SRP14 (Signal recognition particle 14 kDa protein), Bos taurus

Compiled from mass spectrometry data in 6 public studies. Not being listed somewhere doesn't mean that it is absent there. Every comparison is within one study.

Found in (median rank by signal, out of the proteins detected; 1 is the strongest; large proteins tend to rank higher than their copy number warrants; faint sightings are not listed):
• soft palate epithelial cells (Bos taurus with Foot-and-mouth disease virus) [no. 330 of 2400 (1 study)]
• myoblasts [no. 520 of 4800 (1 study)]
• submandibular gland [no. 1100 of 3100 (1 study)]
• testis [no. 2400 of 4400 (1 study)]
• anterior pituitary [no. 2400 of 3800 (1 study)]
• kidney [no. 3100 of 5200 (1 study)]

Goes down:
• conventional differentiation medium vs undifferentiated myoblasts in myoblast medium, in primary bovine myoblast lines derived from skeletal muscle and expanded in culture: 1.5-fold (n=2)